# Proteome of axons from cultured wild-type mouse cerebellar neurons (1 to 280 of 1123)

Cerebellar neurons from wild-type mouse pups at postnatal day 5 were grown on porous membranes in Boyden chamber inserts. BDNF was placed below the membrane to draw axons through the 1-µm pores. After 11 days in culture, the material on the underside was scraped off as an axonal fraction and analysed by label-free LC-MS/MS.

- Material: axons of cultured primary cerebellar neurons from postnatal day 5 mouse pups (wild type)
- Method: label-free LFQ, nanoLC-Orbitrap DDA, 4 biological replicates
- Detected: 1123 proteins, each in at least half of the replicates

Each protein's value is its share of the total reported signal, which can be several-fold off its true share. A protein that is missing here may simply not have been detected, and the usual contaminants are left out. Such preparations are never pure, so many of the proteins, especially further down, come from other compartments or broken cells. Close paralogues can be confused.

Atp5f1b (ATP synthase F(1) complex catalytic subunit beta, mitochondrial): 5.5%, annotated in: mitochondrion; Actg1/Actb (Actin, cytoplasmic 2): 5.3%, annotated in: cytoplasm and cytoskeleton; Mdh2 (Malate dehydrogenase, mitochondrial): 4%, annotated in: mitochondrion; Tuba1a/Tuba3a (Tubulin alpha-1A chain): 2.7%, annotated in: cytoplasm and cytoskeleton; Atp5f1a (ATP synthase F(1) complex subunit alpha, mitochondrial): 2.4%, annotated in: mitochondrion and cell membrane; Ckb (Creatine kinase B-type): 2.3%, annotated in: cytoplasm and cytosol; Gapdh (Glyceraldehyde-3-phosphate dehydrogenase): 2.2%, annotated in: cytoplasm and cytosol; Eno1 (Alpha-enolase): 1.9%, annotated in: cytoplasm and cell membrane; Tubb4b (Tubulin beta-4B chain): 1.8%, annotated in: cytoplasm and cytoskeleton.
Aco2 (Aconitate hydratase, mitochondrial): 1.4%, annotated in: mitochondrion; Aldoa (Fructose-bisphosphate aldolase A): 1.2%, annotated in: cytoplasm and myofibril; Cltc (Clathrin heavy chain 1): 1.2%, annotated in: cytoplasmic vesicle membrane and membrane; Hagh (Hydroxyacylglutathione hydrolase, mitochondrial): 1.2%, annotated in: mitochondrion and cytoplasm; Cycs (Cytochrome c, somatic): 1.1%, annotated in: mitochondrion; Cs (Citrate synthase, mitochondrial): 1.1%, annotated in: mitochondrion; Atp1a3 (Sodium/potassium-transporting ATPase subunit alpha-3): 1.1%, annotated in: cell membrane; Vdac1 (Non-selective voltage-gated ion channel VDAC1): 1.1%, annotated in: mitochondrion and cell membrane; Got2 (Aspartate aminotransferase, mitochondrial): 1.1%, annotated in: mitochondrion and cell membrane.
Ldha (L-lactate dehydrogenase A chain): 0.98%, annotated in: cytoplasm; Ppia (Peptidyl-prolyl cis-trans isomerase A): 0.96%, annotated in: cytoplasm and secreted; Pkm (Pyruvate kinase PKM): 0.95%, annotated in: cytoplasm and nucleus; Slc25a4 (ADP/ATP translocase 1): 0.94%, annotated in: mitochondrion and membrane; Tubb2b (Tubulin beta-2B chain): 0.88%, annotated in: cytoplasm and cytoskeleton; Hspd1 (60 kDa heat shock protein, mitochondrial): 0.77%, annotated in: mitochondrion; Pgk1 (Phosphoglycerate kinase 1): 0.76%, annotated in: cytoplasm and cytosol; Hspa8 (Heat shock cognate 71 kDa protein): 0.75%, annotated in: cytoplasm and melanosome; Pgam1 (Phosphoglycerate mutase 1): 0.73%.
Actc1/Actg2/Acta2/… (Actin, alpha cardiac muscle 1): 0.73%, annotated in: cytoplasm and cytoskeleton; Vamp2/Vamp3 (Vesicle-associated membrane protein 2): 0.72%, annotated in: cytoplasmic vesicle and secretory vesicle; Oxct1 (Succinyl-CoA:3-ketoacid coenzyme A transferase 1, mitochondrial): 0.71%, annotated in: mitochondrion; Tpi1 (Triosephosphate isomerase): 0.7%, annotated in: cytoplasm; Ywhaz (14-3-3 protein zeta/delta): 0.67%, annotated in: cytoplasm and melanosome; Ywhae (14-3-3 protein epsilon): 0.61%, annotated in: nucleus and cytoplasm; Dpysl2 (Dihydropyrimidinase-related protein 2): 0.57%, annotated in: cytoplasm and cytosol; Ncam1 (Neural cell adhesion molecule 1): 0.54%; Hsp90ab1 (Heat shock protein HSP 90-beta): 0.54%, annotated in: cytoplasm and melanosome.
Gnao1 (Guanine nucleotide-binding protein G(o) subunit alpha): 0.51%, annotated in: cell membrane and membrane; Sptan1 (Spectrin alpha chain, non-erythrocytic 1): 0.5%, annotated in: cytoplasm and cytoskeleton; Mdh1 (Malate dehydrogenase, cytoplasmic): 0.5%, annotated in: cytoplasm and cytosol; Gpi (Glucose-6-phosphate isomerase): 0.4%, annotated in: cytoplasm and secreted; Sdha (Succinate dehydrogenase [ubiquinone] flavoprotein subunit, mitochondrial): 0.39%, annotated in: mitochondrion; Hk1 (Hexokinase-1): 0.37%, annotated in: mitochondrion and cytoplasm; Snap25 (Synaptosomal-associated protein 25): 0.37%, annotated in: cytoplasm and perinuclear region; Atp6v1a (V-type proton ATPase catalytic subunit A): 0.37%, annotated in: cytoplasm and cytosol; Stxbp1 (Syntaxin-binding protein 1): 0.36%, annotated in: cytoplasm and cytosol.
Rps27a/Uba52/Ubb/… (Ubiquitin-ribosomal protein eS31 fusion protein): 0.35%, annotated in: cytoplasm and nucleus; Hspe1 (10 kDa heat shock protein, mitochondrial): 0.32%, annotated in: mitochondrion; Acat1 (Acetyl-CoA acetyltransferase, mitochondrial): 0.31%, annotated in: mitochondrion; Uqcrc1 (Cytochrome b-c1 complex subunit 1, mitochondrial): 0.31%, annotated in: mitochondrion; Ldhb (L-lactate dehydrogenase B chain): 0.3%, annotated in: cytoplasm and mitochondrion; Spock2 (Testican-2): 0.3%, annotated in: secreted and extracellular space; Atp1b1 (Sodium/potassium-transporting ATPase subunit beta-1): 0.3%, annotated in: cell membrane and apical cell membrane; Vim (Vimentin): 0.3%, annotated in: cytoplasm and cytoskeleton; Syp (Synaptophysin): 0.3%, annotated in: cytoplasmic vesicle and secretory vesicle.
Cfl1 (Cofilin-1): 0.29%, annotated in: nucleus and cytoplasm; Hspa9 (Stress-70 protein, mitochondrial): 0.29%, annotated in: mitochondrion and nucleus; Stx1b (Syntaxin-1B): 0.29%, annotated in: membrane; Atp5po (ATP synthase peripheral stalk subunit OSCP, mitochondrial): 0.28%, annotated in: mitochondrion; Eef1a1 (Elongation factor 1-alpha 1): 0.28%, annotated in: cytoplasm and nucleus; Crmp1 (Dihydropyrimidinase-related protein 1): 0.27%; Dld (Dihydrolipoyl dehydrogenase, mitochondrial): 0.27%, annotated in: mitochondrion and nucleus; Slc3a2 (Amino acid transporter heavy chain SLC3A2): 0.27%, annotated in: apical cell membrane and cell membrane; Atp5pd (ATP synthase peripheral stalk subunit d, mitochondrial): 0.27%, annotated in: mitochondrion.
Atp5f1c (ATP synthase F(1) complex subunit gamma, mitochondrial): 0.26%, annotated in: mitochondrion; Tubb5 (Tubulin beta-5 chain): 0.26%, annotated in: cytoplasm and cytoskeleton; Prdx5 (Peroxiredoxin-5, mitochondrial): 0.26%, annotated in: mitochondrion and cytoplasm; Map1b (Microtubule-associated protein 1B): 0.26%, annotated in: cytoplasm and cytoskeleton; Phb1 (Prohibitin 1): 0.25%, annotated in: mitochondrion and nucleus; Got1 (Aspartate aminotransferase, cytoplasmic): 0.25%, annotated in: cytoplasm; Idh3a (Isocitrate dehydrogenase [NAD] subunit alpha, mitochondrial): 0.25%, annotated in: mitochondrion; Thy1 (Thy-1 membrane glycoprotein): 0.25%, annotated in: cell membrane; Atp6v0a1 (V-type proton ATPase 116 kDa subunit a 1): 0.25%, annotated in: cytoplasmic vesicle and clathrin-coated vesicle membrane.
Syt1 (Synaptotagmin-1): 0.24%, annotated in: cytoplasmic vesicle and secretory vesicle membrane; Sptbn1 (Spectrin beta chain, non-erythrocytic 1): 0.24%, annotated in: cytoplasm and cytoskeleton; Mif (Macrophage migration inhibitory factor): 0.23%, annotated in: secreted and cytoplasm; Atp6v1b2 (V-type proton ATPase subunit B, brain isoform): 0.23%, annotated in: apical cell membrane and melanosome; Gnb1 (Guanine nucleotide-binding protein G(I)/G(S)/G(T) subunit beta-1): 0.23%; Uqcrc2 (Cytochrome b-c1 complex subunit 2, mitochondrial): 0.22%, annotated in: mitochondrion; Syn1 (Synapsin-1): 0.22%, annotated in: synapse and Golgi; Cntn1 (Contactin-1): 0.22%, annotated in: cell membrane; Cct2 (T-complex protein 1 subunit beta): 0.22%, annotated in: cytoplasm.
Fh (Fumarate hydratase, mitochondrial): 0.21%, annotated in: mitochondrion and cytoplasm; Nme2 (Nucleoside diphosphate kinase B): 0.21%, annotated in: cytoplasm and cell projection; Dync1h1 (Cytoplasmic dynein 1 heavy chain 1): 0.21%, annotated in: cytoplasm and cytoskeleton; Cox4i1 (Cytochrome c oxidase subunit 4 isoform 1, mitochondrial): 0.2%, annotated in: mitochondrion; Dpysl3 (Dihydropyrimidinase-related protein 3): 0.2%, annotated in: cytoplasm and cell projection; Pdhb (Pyruvate dehydrogenase E1 component subunit beta, mitochondrial): 0.2%, annotated in: mitochondrion; Ntm (Neurotrimin): 0.2%, annotated in: cell membrane; Cox5a (Cytochrome c oxidase subunit 5A, mitochondrial): 0.2%, annotated in: mitochondrion; Hspa5 (Endoplasmic reticulum chaperone BiP): 0.19%, annotated in: endoplasmic reticulum and melanosome.
Hsp90aa1 (Heat shock protein HSP 90-alpha): 0.19%, annotated in: nucleus and cytoplasm; Atp5pf (ATP synthase peripheral stalk subunit F6, mitochondrial): 0.19%, annotated in: mitochondrion; Ina (Alpha-internexin): 0.19%; Nsf (Vesicle-fusing ATPase): 0.19%, annotated in: cytoplasm; Vcp (Transitional endoplasmic reticulum ATPase): 0.18%, annotated in: cytoplasm and cytosol; Atp5pb (ATP synthase peripheral stalk subunit b, mitochondrial): 0.18%, annotated in: mitochondrion; Hsp90b1 (Endoplasmin): 0.18%, annotated in: endoplasmic reticulum and sarcoplasmic reticulum lumen; Uba1 (Ubiquitin-like modifier-activating enzyme 1): 0.18%, annotated in: cytoplasm and mitochondrion; Pdha1 (Pyruvate dehydrogenase E1 component subunit alpha, somatic form, mitochondrial): 0.17%, annotated in: mitochondrion.
Cyc1 (Cytochrome c1, heme protein, mitochondrial): 0.17%, annotated in: mitochondrion; Phb2 (Prohibitin-2): 0.17%, annotated in: mitochondrion and cytoplasm; Sod2 (Superoxide dismutase [Mn], mitochondrial): 0.16%, annotated in: mitochondrion; Idh3b (Isocitrate dehydrogenase): 0.16%; Sod1 (Superoxide dismutase [Cu-Zn]): 0.16%, annotated in: cytoplasm and nucleus; Vdac2 (Non-selective voltage-gated ion channel VDAC2): 0.16%, annotated in: mitochondrion and membrane; Sfxn3 (Sideroflexin-3): 0.16%, annotated in: mitochondrion; Rab3a (Ras-related protein Rab-3A): 0.16%, annotated in: cytoplasm and cytosol; Gpm6a (Neuronal membrane glycoprotein M6-a): 0.16%, annotated in: cell membrane and cell projection.
Prdx2 (Peroxiredoxin-2): 0.16%, annotated in: cytoplasm; Ppib (Peptidyl-prolyl cis-trans isomerase B): 0.15%, annotated in: endoplasmic reticulum and melanosome; Oat (Ornithine aminotransferase, mitochondrial): 0.15%, annotated in: mitochondrion; Slc25a5 (ADP/ATP translocase 2): 0.15%, annotated in: mitochondrion and membrane; Pdia3 (Protein disulfide-isomerase A3): 0.15%, annotated in: endoplasmic reticulum and melanosome; Nptn (Neuroplastin): 0.15%, annotated in: cell membrane and postsynaptic density; Atp5mg (ATP synthase F(0) complex subunit g, mitochondrial): 0.15%, annotated in: mitochondrion; Snca (Alpha-synuclein): 0.15%, annotated in: cytoplasm and membrane; Ndufs1 (NADH-ubiquinone oxidoreductase 75 kDa subunit, mitochondrial): 0.14%, annotated in: mitochondrion.
Gdi2 (Rab GDP dissociation inhibitor beta): 0.14%, annotated in: cytoplasm and membrane; Calr (Calreticulin): 0.14%, annotated in: endoplasmic reticulum and cytoplasm; Slc25a3 (Solute carrier family 25 member 3): 0.14%, annotated in: mitochondrion; Cadps (Calcium-dependent secretion activator 1): 0.14%, annotated in: synapse and cytoplasmic vesicle; Ywhag (14-3-3 protein gamma): 0.14%, annotated in: cytoplasm and cytosol; L1cam (Neural cell adhesion molecule L1): 0.14%, annotated in: cell membrane and cell projection; Fabp3 (Fatty acid-binding protein, heart): 0.14%, annotated in: cytoplasm; Eef2 (Elongation factor 2): 0.14%, annotated in: cytoplasm and nucleus; Tubb3 (Tubulin beta-3 chain): 0.13%, annotated in: cytoplasm and cytoskeleton.
Tkt (Transketolase): 0.13%; Slc25a12 (Electrogenic aspartate/glutamate antiporter SLC25A12, mitochondrial): 0.13%, annotated in: mitochondrion; Gdi1 (Rab GDP dissociation inhibitor alpha): 0.13%, annotated in: cytoplasm and Golgi; Bdh1 (D-beta-hydroxybutyrate dehydrogenase, mitochondrial): 0.13%, annotated in: mitochondrion; Dlat (Dihydrolipoyllysine-residue acetyltransferase component of pyruvate dehydrogenase complex, mitochondrial): 0.13%, annotated in: mitochondrion; Rab7a (Ras-related protein Rab-7a): 0.13%, annotated in: cytoplasmic vesicle and phagosome membrane; C1qbp (Complement component 1 Q subcomponent-binding protein, mitochondrial): 0.12%, annotated in: mitochondrion and nucleus; Cisd1 (CDGSH iron-sulfur domain-containing protein 1): 0.12%, annotated in: mitochondrion; Ppp2r1a (Serine/threonine-protein phosphatase 2A 65 kDa regulatory subunit A alpha isoform): 0.12%, annotated in: cytoplasm and nucleus.
Dpp6 (A-type potassium channel modulatory protein DPP6): 0.12%, annotated in: cell membrane; Dnm1 (Dynamin-1): 0.12%, annotated in: cell membrane and membrane; Sncb (Beta-synuclein): 0.12%, annotated in: cytoplasm; Dpysl5 (Dihydropyrimidinase-related protein 5): 0.12%, annotated in: cytoplasm; Myh10 (Myosin-10): 0.12%, annotated in: cell projection and lamellipodium; Pebp1 (Phosphatidylethanolamine-binding protein 1): 0.12%, annotated in: cytoplasm; Rab6b (Ras-related protein Rab-6B): 0.12%, annotated in: Golgi and endoplasmic reticulum; Snap91 (Clathrin coat assembly protein AP180): 0.12%, annotated in: cell membrane and membrane; Vgf (Neurosecretory protein VGF): 0.12%, annotated in: secreted and cytoplasmic vesicle.
Atp6v0d1 (V-type proton ATPase subunit d 1): 0.12%, annotated in: membrane and lysosome; Ywhaq (14-3-3 protein theta): 0.12%, annotated in: cytoplasm; Ap2b1 (AP-2 complex subunit beta): 0.12%, annotated in: cell membrane and membrane; Uchl1 (Ubiquitin carboxyl-terminal hydrolase isozyme L1): 0.11%, annotated in: cytoplasm and endoplasmic reticulum; Dlst (Dihydrolipoyllysine-residue succinyltransferase component of 2-oxoglutarate dehydrogenase complex, mitochondrial): 0.11%, annotated in: mitochondrion and nucleus; Atp5mf (ATP synthase F(0) complex subunit f, mitochondrial): 0.11%, annotated in: mitochondrion; Rab1a (Ras-related protein Rab-1A): 0.11%, annotated in: Golgi and endoplasmic reticulum; Bsg (Basigin): 0.11%, annotated in: cell membrane and photoreceptor inner segment; Dpysl4 (Dihydropyrimidinase-related protein 4): 0.11%, annotated in: cytoplasm.
Immt (MICOS complex subunit Mic60): 0.11%, annotated in: mitochondrion; Dbi (Acyl-CoA-binding protein): 0.11%, annotated in: endoplasmic reticulum and Golgi; Hnrnpa2b1 (Heterogeneous nuclear ribonucleoproteins A2/B1): 0.11%, annotated in: nucleus and nucleoplasm; Mapt (Microtubule-associated protein): 0.1%; Glud1 (Glutamate dehydrogenase 1, mitochondrial): 0.1%, annotated in: mitochondrion and endoplasmic reticulum; Cntfr (Ciliary neurotrophic factor receptor subunit alpha): 0.1%, annotated in: cell membrane; Arf3 (ADP-ribosylation factor 3): 0.098%, annotated in: Golgi and cytoplasm; Rab11b/Rab11a (Ras-related protein Rab-11B): 0.098%, annotated in: recycling endosome membrane and cytoplasmic vesicle; Ogdh (2-oxoglutarate dehydrogenase complex component E1): 0.097%, annotated in: mitochondrion and nucleus.
Ap2a1 (AP-2 complex subunit alpha-1): 0.096%, annotated in: cell membrane and membrane; Amph (Amphiphysin): 0.095%, annotated in: cytoplasmic vesicle and secretory vesicle; Arhgdia (Rho GDP-dissociation inhibitor 1): 0.094%, annotated in: cytoplasm; Uqcrh (Cytochrome b-c1 complex subunit 6, mitochondrial): 0.093%, annotated in: mitochondrion; Atp5me (ATP synthase F(0) complex subunit e, mitochondrial): 0.089%, annotated in: mitochondrion; Pygm (Glycogen phosphorylase, muscle form): 0.088%; Sdhb (Succinate dehydrogenase [ubiquinone] iron-sulfur subunit, mitochondrial): 0.088%, annotated in: mitochondrion; Atp6v1e1 (V-type proton ATPase subunit E 1): 0.087%, annotated in: apical cell membrane and cytoplasmic vesicle; Tufm (Elongation factor Tu, mitochondrial): 0.086%, annotated in: mitochondrion.
Mtco2 (Cytochrome c oxidase subunit 2): 0.084%, annotated in: mitochondrion; Uqcrq (Cytochrome b-c1 complex subunit 8): 0.083%, annotated in: mitochondrion; Atp2b2 (Plasma membrane calcium-transporting ATPase 2): 0.083%, annotated in: cell membrane and apical cell membrane; Uqcrfs1 (Cytochrome b-c1 complex subunit Rieske, mitochondrial): 0.082%, annotated in: mitochondrion; Idh3g (Isocitrate dehydrogenase [NAD] subunit gamma 1, mitochondrial): 0.08%, annotated in: mitochondrion; Atp2b1 (Plasma membrane calcium-transporting ATPase 1): 0.079%, annotated in: cell membrane and basolateral cell membrane; Actr1a (Alpha-centractin): 0.078%, annotated in: cytoplasm and cytoskeleton; Rab2a (Ras-related protein Rab-2A): 0.078%, annotated in: endoplasmic reticulum and melanosome; Cox6b1 (Cytochrome c oxidase subunit 6B1): 0.077%, annotated in: mitochondrion.
Gnb2 (Guanine nucleotide-binding protein G(I)/G(S)/G(T) subunit beta-2): 0.077%, annotated in: cytoplasm and perinuclear region; Cox6c (Cytochrome c oxidase subunit 6C): 0.077%, annotated in: mitochondrion; Canx (Calnexin): 0.077%, annotated in: endoplasmic reticulum and mitochondrion; Mtch2 (Mitochondrial carrier homolog 2): 0.077%, annotated in: mitochondrion; Cpe (Carboxypeptidase E): 0.076%, annotated in: cytoplasmic vesicle and secretory vesicle; Apoe (Apolipoprotein E): 0.076%, annotated in: secreted and extracellular space; Cox5b (Cytochrome c oxidase subunit 5B, mitochondrial): 0.076%, annotated in: mitochondrion; Psap (Prosaposin): 0.075%, annotated in: secreted and lysosome; Psmd1 (26S proteasome non-ATPase regulatory subunit 1): 0.075%.
Lsamp (Limbic system-associated membrane protein): 0.075%, annotated in: cell membrane; Pfkp (ATP-dependent 6-phosphofructokinase, platelet type): 0.072%, annotated in: cytoplasm; Camk2b (Calcium/calmodulin-dependent protein kinase type II subunit beta): 0.072%, annotated in: cytoplasm and cytoskeleton; Uqcr10 (Cytochrome b-c1 complex subunit 9): 0.072%, annotated in: mitochondrion; Eno2 (Gamma-enolase): 0.072%, annotated in: cytoplasm and cell membrane; Scrn1 (Secernin-1): 0.071%, annotated in: cytoplasm; Shmt2 (Serine hydroxymethyltransferase, mitochondrial): 0.071%, annotated in: mitochondrion and cytoplasm; Prkar1a (cAMP-dependent protein kinase type I-alpha regulatory subunit): 0.071%, annotated in: cell membrane; Idh1 (Isocitrate dehydrogenase [NADP] cytoplasmic): 0.071%, annotated in: cytoplasm and cytosol.
Prdx3 (Thioredoxin-dependent peroxide reductase, mitochondrial): 0.071%, annotated in: mitochondrion and cytoplasm; Msn (Moesin): 0.07%, annotated in: cell membrane and cytoplasm; Sv2a (Synaptic vesicle glycoprotein 2A): 0.07%, annotated in: presynapse and cytoplasmic vesicle; Cyb5b (Cytochrome b5 type B): 0.07%, annotated in: mitochondrion; Fam162a (Protein FAM162A): 0.068%, annotated in: mitochondrion; Gnaq (Guanine nucleotide-binding protein G(q) subunit alpha): 0.067%, annotated in: cell membrane and Golgi; Ddah1 (N(G),N(G)-dimethylarginine dimethylaminohydrolase 1): 0.067%; Dynll2 (Dynein light chain 2, cytoplasmic): 0.066%, annotated in: cytoplasm and cytoskeleton; Pfkm (ATP-dependent 6-phosphofructokinase, muscle type): 0.066%, annotated in: cytoplasm and cell projection.
Hk2 (Hexokinase-2): 0.066%, annotated in: mitochondrion and cytoplasm; Ndufv2 (NADH dehydrogenase [ubiquinone] flavoprotein 2, mitochondrial): 0.066%, annotated in: mitochondrion; Etfa (Electron transfer flavoprotein subunit alpha, mitochondrial): 0.065%, annotated in: mitochondrion; Rac1/Rac2 (Ras-related C3 botulinum toxin substrate 1): 0.065%, annotated in: cell membrane and melanosome; Ube2v2/Ube2v1 (Ubiquitin-conjugating enzyme E2 variant 2): 0.065%, found in 3 of 4; Gls (Glutaminase kidney isoform, mitochondrial): 0.064%, annotated in: mitochondrion and cytoplasm; Wdr1 (WD repeat-containing protein 1): 0.064%, annotated in: cytoplasm and cytoskeleton; Psma7 (Proteasome subunit alpha type-7): 0.064%, annotated in: cytoplasm and nucleus; Ap2a2 (AP-2 complex subunit alpha-2): 0.064%, annotated in: cell membrane and membrane.
Ywhab (14-3-3 protein beta/alpha): 0.062%, annotated in: cytoplasm and melanosome; Chgb (Secretogranin-1): 0.062%, annotated in: secreted; Pfn1 (Profilin-1): 0.062%, annotated in: cytoplasm and cytoskeleton; Cct6a (T-complex protein 1 subunit zeta): 0.062%, annotated in: cytoplasm; Ndufv1 (NADH dehydrogenase [ubiquinone] flavoprotein 1, mitochondrial): 0.061%, annotated in: mitochondrion; Ndufs3 (NADH dehydrogenase [ubiquinone] iron-sulfur protein 3, mitochondrial): 0.061%, annotated in: mitochondrion; Gpc4 (Glypican-4): 0.061%, annotated in: cell membrane and secreted; Slc2a3 (Solute carrier family 2, facilitated glucose transporter member 3): 0.061%, annotated in: cell membrane and perikaryon; Cadm3 (Cell adhesion molecule 3): 0.06%, annotated in: cell membrane and cell junction.
Epb41l3 (Band 4.1-like protein 3): 0.058%, annotated in: cytoplasm and cytoskeleton; Dctn2 (Dynactin subunit 2): 0.058%, annotated in: cytoplasm and cytoskeleton; Etfb (Electron transfer flavoprotein subunit beta): 0.058%, annotated in: mitochondrion; Ppp2ca/Ppp2cb (Serine/threonine-protein phosphatase 2A catalytic subunit alpha isoform): 0.058%, annotated in: cytoplasm and nucleus; Park7 (Parkinson disease protein 7 homolog): 0.058%, annotated in: cell membrane and cytoplasm; Abat (4-aminobutyrate aminotransferase, mitochondrial): 0.058%, annotated in: mitochondrion; Ank2 (Ankyrin 2, brain): 0.057%; H2az2/H2az1 (Histone H2A.V): 0.057%, annotated in: nucleus and chromosome; Vdac3 (Non-selective voltage-gated ion channel VDAC3): 0.057%, annotated in: mitochondrion and membrane.
Ndufa13 (NADH dehydrogenase [ubiquinone] 1 alpha subcomplex subunit 13): 0.057%, annotated in: mitochondrion and nucleus; Rab3c (Ras-related protein Rab-3C): 0.057%, annotated in: cell membrane; Actr3 (Actin-related protein 3): 0.056%, annotated in: cytoplasm and cytoskeleton; Pafah1b1 (Platelet-activating factor acetylhydrolase IB subunit beta): 0.056%, annotated in: cytoplasm and cytoskeleton; Hspa4 (Heat shock 70 kDa protein 4): 0.056%, annotated in: cytoplasm; Gatd3 (Glutamine amidotransferase-like class 1 domain-containing protein 3, mitochondrial): 0.055%, annotated in: mitochondrion; Acot7 (Cytosolic acyl coenzyme A thioester hydrolase): 0.055%, annotated in: cytoplasm and cytosol; Gpc1 (Glypican-1): 0.055%, annotated in: cell membrane and endosome; Phgdh (D-3-phosphoglycerate dehydrogenase): 0.055%.
Ppp1cb (Serine/threonine-protein phosphatase PP1-beta catalytic subunit): 0.055%, annotated in: cytoplasm and nucleus; Mfge8 (Lactadherin): 0.055%, annotated in: membrane and secreted; Syn2 (Synapsin-2): 0.053%, annotated in: synapse; Ndufa8 (NADH dehydrogenase [ubiquinone] 1 alpha subcomplex subunit 8): 0.053%, annotated in: mitochondrion; Psma6 (Proteasome subunit alpha type-6): 0.052%, annotated in: cytoplasm and nucleus; Nrxn1 (Neurexin-1): 0.052%, annotated in: presynaptic cell membrane; Ndufs2 (NADH dehydrogenase [ubiquinone] iron-sulfur protein 2, mitochondrial): 0.051%, annotated in: mitochondrion; Auh (Methylglutaconyl-CoA hydratase, mitochondrial): 0.051%, annotated in: mitochondrion; Hsd17b10 (3-hydroxyacyl-CoA dehydrogenase type-2): 0.051%, annotated in: mitochondrion.
Fabp7 (Fatty acid-binding protein, brain): 0.051%, annotated in: cytoplasm; Tomm70 (Mitochondrial import receptor subunit TOM70): 0.05%, annotated in: mitochondrion; Psma5 (Proteasome subunit alpha type-5): 0.05%, annotated in: cytoplasm and nucleus; Ap2m1 (AP-2 complex subunit mu): 0.049%, annotated in: cell membrane and membrane; Atp1a1 (Sodium/potassium-transporting ATPase subunit alpha-1): 0.049%, annotated in: cell membrane and basolateral cell membrane; Uqcrb (Cytochrome b-c1 complex subunit 7): 0.049%, annotated in: mitochondrion; Ndufa9 (NADH dehydrogenase [ubiquinone] 1 alpha subcomplex subunit 9, mitochondrial): 0.048%, annotated in: mitochondrion; Cct5 (T-complex protein 1 subunit epsilon): 0.048%, annotated in: cytoplasm and cytoskeleton; Cox6a1 (Cytochrome c oxidase subunit 6A1, mitochondrial): 0.047%, annotated in: mitochondrion.
Sucla2 (Succinate--CoA ligase [ADP-forming] subunit beta, mitochondrial): 0.047%, annotated in: mitochondrion; Eif5a (Eukaryotic translation initiation factor 5A-1): 0.046%, annotated in: cytoplasm and nucleus; Cct3 (T-complex protein 1 subunit gamma): 0.046%, annotated in: cytoplasm; Rab14 (Ras-related protein Rab-14): 0.046%, annotated in: recycling endosome and early endosome membrane; Actn4 (Alpha-actinin-4): 0.046%, annotated in: nucleus and cytoplasm; Cltb (Clathrin light chain B): 0.046%, annotated in: cytoplasmic vesicle membrane and membrane; Cct4 (T-complex protein 1 subunit delta): 0.046%, annotated in: cytoplasm and melanosome; Vapa (Vesicle-associated membrane protein-associated protein A): 0.045%, annotated in: endoplasmic reticulum and cell membrane; Atp5f1d (ATP synthase F(1) complex subunit delta, mitochondrial): 0.045%, annotated in: mitochondrion.
Sh3gl2 (Endophilin-A1): 0.045%, annotated in: cytoplasm and membrane; Vps35 (Vacuolar protein sorting-associated protein 35): 0.045%, annotated in: cytoplasm and membrane; Tubb4a (Tubulin beta-4A chain): 0.044%, annotated in: cytoplasm and cytoskeleton; Kif5c (Kinesin heavy chain isoform 5C): 0.044%, annotated in: cytoplasm and cytoskeleton; Npepps (Puromycin-sensitive aminopeptidase): 0.044%, annotated in: cytoplasm and cytosol; Edil3 (EGF-like repeat and discoidin I-like domain-containing protein 3): 0.044%, annotated in: secreted; Tpm3 (Tropomyosin 3, gamma): 0.044%; Cox7a2 (Cytochrome c oxidase subunit 7A2, mitochondrial): 0.043%, annotated in: mitochondrion; Gfap (Glial fibrillary acidic protein): 0.043%, annotated in: cytoplasm.
Gprin1 (G protein-regulated inducer of neurite outgrowth 1): 0.043%, annotated in: cell membrane and cell projection.

Mitochondrial enzymes such as ATP synthase subunits, malate dehydrogenase and aconitase rank among the most abundant proteins, consistent with the many mitochondria transported into axons.